Homo sapiens CCNB1, G2/mitotic-specific cyclin-B1 (entries 1 to 216 of 649)

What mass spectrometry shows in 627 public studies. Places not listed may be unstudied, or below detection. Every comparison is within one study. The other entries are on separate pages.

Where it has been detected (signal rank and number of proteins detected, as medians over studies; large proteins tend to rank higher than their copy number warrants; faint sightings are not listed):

- BLM cells	#370 of 7700 (1 study)
- NCI-H1975 cells	#480 of 7900 (1 study)
- SK-MEL-147 cells	#640 of 8000 (1 study)
- MDA-MB-415 cells	#490 of 4000 (1 study)
- Flp-In 293 cells	#820 of 7700 (1 study)
- tumor pericytes	#760 of 5600 (1 study)
- PANC-1 and stellate cell co-culture	#540 of 2200 (1 study)
- HCC1937 cells	#790 of 4100 (1 study)
- MDA-MB-231-LM2 cells	#1000 of 5600 (1 study)
- A431/CCKBR cells	#820 of 3500 (1 study)
- HAP1 cells	#1200 of 7000 (12 studies, middle half 1000 to 2100)
- embryonic stem cells	#1200 of 7100 (6 studies, 960 to 2300)
- SNU-C5 cells (Homo sapiens with Escherichia coli)	#1400 of 9100 (1 study)
- trophectoderm-like cells	#1400 of 8600 (1 study)
- BeWo b30 cells	#1000 of 4000 (1 study)
- HUVEC-CS cells	#1200 of 5900 (1 study)
- MRC-5 cells	#980 of 3500 (1 study)
- SNU-C5 cells	#1500 of 8000 (1 study)
- HPAC cells	#1300 of 6100 (1 study)
- KM12L4a cells	#1300 of 5600 (1 study)
- HEK293 Flp-In cells	#1600 of 8400 (1 study)
- KM12 cells	#1300 of 5500 (2 studies, 1300 to 1400)
- T-ALL cells	#1600 of 7500 (1 study)
- Flp-In T-REx 293 cells	#1700 of 8300 (1 study)
- EGI-1 cells	#1400 of 5800 (1 study)
- ChiPS4 cells	#1100 of 3900 (1 study)
- T-REx-293 cells	#1500 of 7100 (2 studies, 1500 to 1600)
- MEG-01 cells	#1600 of 7400 (1 study)
- BT-20 cells	#1400 of 6000 (2 studies, 340 to 2500)
- KM12SM cells	#1600 of 6700 (1 study)
- QBI-293 cells	#1600 of 7000 (1 study)
- AC16 cells (Homo sapiens with Severe acute respiratory syndrome coronavirus 2)	#1300 of 4400 (1 study)
- SUM159PT cells	#1500 of 5600 (5 studies, 750 to 3000)
- SW1990 cells	#1700 of 7000 (1 study)
- K029A cells	#1600 of 6300 (1 study)
- Panc-1 cells	#1600 of 6200 (6 studies, 510 to 2100)
- OECM-1 cells	#1700 of 6700 (1 study)
- OCI cells	#1100 of 2900 (1 study)
- OCI-Ly1 cells	#1900 of 7900 (1 study)
- U2OS cells	#1500 of 5200 (18 studies, middle half 1300 to 2400)
- induced pluripotent stem cells	#1800 of 7300 (18 studies, middle half 1300 to 2300)
- glioblastoma cells	#1600 of 5400 (2 studies, 1200 to 2000)
- K562 cells	#1700 of 6200 (19 studies, middle half 1400 to 2200)
- MelJuSo cells	#1800 of 6700 (1 study)
- H9 embryonic stem cells	#1500 of 4600 (1 study)
- SK-N-BE(2) cells (Homo sapiens with Human alphaherpesvirus 3)	#1600 of 5600 (1 study)
- NCI-H23 cells	#1600 of 5400 (2 studies, 1400 to 1800)
- DAOY cells	#1700 of 5900 (2 studies, 1400 to 2000)
- ERα-CALUX cells	#1500 of 4700 (1 study)
- stem cell-derived cerebral organoids	#1700 of 5600 (1 study)
- HaCaT cells (Homo sapiens with Human alphaherpesvirus 1)	#1900 of 6600 (1 study)
- NT2 cells	#1800 of 6100 (2 studies, 540 to 3100)
- 293T cells (Homo sapiens with Severe acute respiratory syndrome coronavirus 2)	#2000 of 7600 (1 study)
- VL-17A cells	#1900 of 6100 (1 study)
- H441 cells	#2100 of 7600 (3 studies, 2000 to 3100)
- cultured cancer cells	#2200 of 8300 (1 study)
- low-grade serous ovarian cancer cells	#1400 of 3400 (1 study)
- Caco-2 cells (Homo sapiens with Severe acute respiratory syndrome coronavirus 2)	#1700 of 4900 (3 studies, 1400 to 1900)
- Caco-2 cells	#1800 of 5700 (4 studies, 790 to 2000)
- HEL cells	#1800 of 5500 (1 study)
- A549 cells (Homo sapiens with Simian adenovirus Y25 with Severe acute respiratory syndrome coronavirus 2)	#1900 of 6400 (1 study)
- ovarian clear cell carcinoma cells	#1900 of 6100 (1 study)
- WPMY-1 cells	#1400 of 3100 (1 study)
- Ishikawa cells	#1800 of 5400 (2 studies, 1700 to 2000)
- MFM223 and MDA-MB-231 cells	#2100 of 6900 (1 study)
- osteosarcoma cells	#2100 of 7100 (1 study)
- 2-cell embryo	#1900 of 6100 (1 study)
- U1 cells (Homo sapiens with Human immunodeficiency virus 1)	#2000 of 6400 (1 study)
- BxPC-3 cells	#1500 of 3400 (2 studies, 1200 to 1700)
- cultured breast cell line	#2100 of 6900 (1 study)
- MIA PaCa-2 cells	#2000 of 6100 (9 studies, middle half 1800 to 2400)
- Jurkat cells	#2100 of 6300 (16 studies, middle half 1500 to 2900)
- LX-2 cells	#2200 of 7300 (2 studies, 2000 to 2400)
- colon cancer cells	#2100 of 6100 (1 study)
- MDA-MB-231 cells	#2000 of 5700 (23 studies, middle half 1800 to 2700)
- HK-2 cells (Homo sapiens with Severe acute respiratory syndrome coronavirus 2)	#1800 of 4300 (1 study)
- glioma stem cells	#2500 of 8500 (2 studies, 1300 to 3600)
- UM-UC-3 cells	#1900 of 5200 (1 study)
- SW620 cells	#2200 of 6700 (4 studies, 1200 to 2800)
- SK-MEL-239 cells	#1800 of 4700 (1 study)
- AC16 cells	#2200 of 6500 (2 studies, 1500 to 2800)
- RD cells	#2400 of 7700 (2 studies, 1400 to 3300)
- Huh7 cells (Homo sapiens with Severe acute respiratory syndrome coronavirus 2)	#2100 of 5900 (2 studies, 1800 to 2500)
- HCT116 cells	#2100 of 5900 (24 studies, middle half 1900 to 2400)
- giant cell tumor of bone cells	#2300 of 7000 (1 study)
- MO3.13 cells	#1600 of 3200 (1 study)
- Patu-T cells	#1500 of 2800 (1 study)
- iPS cells	#1600 of 3400 (5 studies, 1100 to 1700)
- TIG-3 cells	#2300 of 6700 (1 study)
- A1847 cells	#1900 of 4400 (1 study)
- GP2d cells	#2200 of 6200 (1 study)
- HEK293T cells	#2100 of 5500 (40 studies, middle half 1700 to 2400)
- SW480 cells	#2400 of 7400 (6 studies, 1500 to 2900)
- NCI-H660 cells	#2800 of 9500 (1 study)
- NALM-6 cells	#2600 of 8100 (1 study)
- B-ALL cells	#1200 of 1800 (1 study)
- SEM cells	#2600 of 8100 (1 study)
- SaOS-2 cells	#2400 of 7000 (1 study)
- RC-K8 cells	#2500 of 7800 (1 study)
- HEK293 cells	#2200 of 6100 (43 studies, middle half 1700 to 2800)
- Calu-3 cells (Homo sapiens with Severe acute respiratory syndrome coronavirus 2)	#2500 of 7400 (4 studies, 2200 to 4300)
- BEAS-2B cells	#2100 of 5100 (2 studies, 1500 to 2700)
- 293T cells	#2100 of 5400 (2 studies, 2100 to 2200)
- SupT1 cells	#1400 of 2300 (1 study)
- Hs 578T cells	#2200 of 5600 (2 studies, 1800 to 2600)
- HMC3 cells	#2700 of 8100 (2 studies, 1900 to 3400)
- H1299 cells	#2500 of 7300 (3 studies, 1400 to 3300)
- SK-N-BE(2)-C cells	#2000 of 4700 (1 study)
- CuFi-5 cells	#1800 of 3700 (1 study)
- T47D cells	#2200 of 5200 (6 studies, 1700 to 3300)
- 143B cells	#2000 of 4500 (1 study)
- SKOV3-IP1 cells	#2400 of 6300 (1 study)
- RPTEC/TERT1 cells	#1900 of 4000 (1 study)
- HL-60 cells	#2200 of 5400 (3 studies, 2200 to 3600)
- IMR-90 cells	#2700 of 7500 (1 study)
- germinal vesicle oocytes	#2400 of 6000 (1 study)
- HCT-15 cells	#2300 of 5400 (1 study)
- MCF-7 cells	#2600 of 6900 (15 studies, middle half 1900 to 3800)
- DLD-1 cells	#2700 of 7800 (4 studies, 1800 to 4100)
- SF188 cells	#1600 of 2800 (1 study)
- SU-DIPGXIII cells	#1600 of 2600 (1 study)
- SK-N-BE(2) cells	#2500 of 6600 (2 studies, 2000 to 3100)
- SUIT-2 cells	#1600 of 2500 (1 study)
- hematopoietic stem cells	#1900 of 3500 (1 study)
- MDA-MB-468 cells	#2500 of 6200 (4 studies, 2000 to 4100)
- OVCAR-8 cells	#2100 of 4400 (2 studies, 1500 to 2700)
- U937 cells	#2300 of 5400 (6 studies, 1100 to 2900)
- MM.1S cells	#2600 of 6900 (4 studies, 2000 to 3200)
- neural progenitor cells	#2800 of 7500 (2 studies, 2000 to 3500)
- SCC13 cells	#2100 of 4400 (1 study)
- Panc 10.05 cells	#2400 of 5500 (1 study)
- KM12C cells	#2600 of 6800 (1 study)
- Ewing sarcoma cells	#2800 of 7300 (1 study)
- epithelial cells	#1700 of 2900 (1 study)
- RKO cells	#2400 of 5600 (8 studies, middle half 1900 to 3100)
- neutrophils	#1600 of 2500 (1 study)
- NCI-H2030 cells	#2500 of 5600 (2 studies, 1600 to 3300)
- Kasumi-1 cells	#2200 of 4500 (3 studies, 2000 to 3800)
- SK-N-SH cells (Homo sapiens with Severe acute respiratory syndrome coronavirus 2)	#2200 of 4600 (1 study)
- prostate cancer cells	#2500 of 5800 (2 studies, 1200 to 3800)
- A673 cells	#2600 of 5900 (2 studies, 1400 to 3700)
- A431 cells	#3000 of 7900 (3 studies, 470 to 3400)
- MKN45 cells	#1700 of 2400 (1 study)
- trophectoderm stem cells	#1800 of 3000 (1 study)
- AMO-1 cells	#1700 of 2600 (1 study)
- HMEC-1 cells	#2000 of 3300 (1 study)
- A375 cells	#2700 of 6200 (8 studies, middle half 2300 to 3000)
- HT-1080 cells	#3100 of 8200 (3 studies, 2900 to 4000)
- NT2-D1 cells	#2400 of 4800 (1 study)
- cancer cell lines	#2900 of 6900 (2 studies, 2200 to 3500)
- WM239A cells	#2900 of 7200 (1 study)
- AsPC-1 cells	#2500 of 5300 (2 studies, 2300 to 2700)
- BT-549 cells	#2900 of 7000 (3 studies, 1900 to 3200)
- HLE-B3 cells	#2400 of 4600 (1 study)
- MV4-11 cells	#2700 of 5900 (4 studies, 1900 to 4600)
- LP-1 cells	#3200 of 8100 (1 study)
- luminal progenitor cells	#2700 of 5800 (1 study)
- NCI-H929 cells	#3300 of 8500 (1 study)
- MD55A3 cells	#3100 of 7700 (1 study)
- SH-SY5Y cells	#3200 of 8000 (10 studies, middle half 2700 to 4500)
- H4 neuroglioma cells	#2100 of 3500 (1 study)
- PEER cells	#2100 of 3400 (1 study)
- JJN-3 cells	#3300 of 8400 (1 study)
- brainstem organoids	#2000 of 3000 (1 study)
- trophoblast stem cells	#2600 of 5200 (2 studies, 2500 to 2700)
- H4 cells	#2600 of 5100 (1 study)
- LNCaP cells	#3000 of 6700 (3 studies, 2700 to 4100)
- Huh7 cells (Homo sapiens with SARS coronavirus)	#2900 of 6500 (1 study)
- iPSC-derived astrocytes (Homo sapiens with JC polyomavirus)	#3200 of 7600 (1 study)
- A375R cells	#2800 of 5600 (1 study)
- iPSC-derived cardiomyocytes	#3800 of 11000 (1 study)
- SNU-387 cells	#2900 of 6300 (2 studies, 2700 to 3200)
- HPNE cells	#2600 of 4900 (1 study)
- GSC456 glioblastoma stem cells	#3100 of 7000 (1 study)
- lymphoma cell lines	#3600 of 9100 (1 study)
- neural stem cells	#3400 of 8400 (2 studies, 3000 to 3800)
- gastric cancer cell lines	#3200 of 7500 (1 study)
- A549-ACE2 cells	#2800 of 5700 (3 studies, 2200 to 3000)
- embryoid bodies	#3200 of 7200 (1 study)
- OE33 cells	#2800 of 5500 (1 study)
- A549 cells	#3200 of 7100 (18 studies, middle half 2200 to 4100)
- placenta barrier model	#3200 of 7200 (1 study)
- HPAF-II cells	#2700 of 4900 (1 study)
- A549 cells (Homo sapiens with Influenza B virus)	#2800 of 5300 (1 study)
- SNU-423 cells	#3100 of 6600 (1 study)
- UT-7 cells	#2900 of 5900 (1 study)
- THP-1 macrophages	#2800 of 5500 (2 studies, 2800 to 2900)
- SCaBER cells	#2800 of 5400 (1 study)
- PNT1A cells	#2800 of 5300 (1 study)
- KG-1 cells	#3000 of 6000 (1 study)
- breast	#3000 of 5900 (1 study)
- MOLT-4 cells	#2900 of 5600 (2 studies, 2400 to 3300)
- A2780 cells	#3400 of 7600 (2 studies, 3200 to 3500)
- Huh7 cells	#3400 of 7600 (7 studies, 2400 to 4400)
- Calu-3 cells	#3400 of 7400 (2 studies, 2600 to 4200)
- HT-29 cells	#3600 of 8300 (4 studies, 1800 to 4600)
- LM2 cells	#3400 of 7400 (1 study)
- KBM-7 cells	#3400 of 7500 (1 study)
- A549 cells (Homo sapiens with Human adenovirus C serotype 5)	#3000 of 5600 (1 study)
- NLF cells	#2400 of 3600 (1 study)
- BE(2)-C cells	#2900 of 5400 (2 studies, 2400 to 3500)
- cerebral organoids	#3100 of 6100 (2 studies, 2200 to 4100)
- MCF10A cells	#3400 of 7300 (4 studies, 1400 to 4500)
- U251 cells	#3300 of 6600 (2 studies, 2800 to 3700)
- Capan-2 cells	#2800 of 4900 (1 study)
- Hep3B2.1-7 cells	#3300 of 6600 (1 study)
- RPMI-8226 cells	#3200 of 6200 (2 studies, 2800 to 3500)
- HMy2.C1R cells	#3600 of 7700 (1 study)
- OCI-AML3 cells	#2700 of 4300 (3 studies, 2300 to 3300)
- SW480 and SW620 cells	#2500 of 3700 (1 study)
- JeKo-1 cells	#3000 of 5500 (1 study)
- pluripotent stem cells	#3100 of 5600 (1 study)
- OPM-2 cells	#3700 of 8100 (1 study)
- DU145 cells	#3200 of 6200 (2 studies, 2900 to 3600)
- blastocyst	#3100 of 5800 (1 study)
- SW1463 cells	#3800 of 8600 (1 study)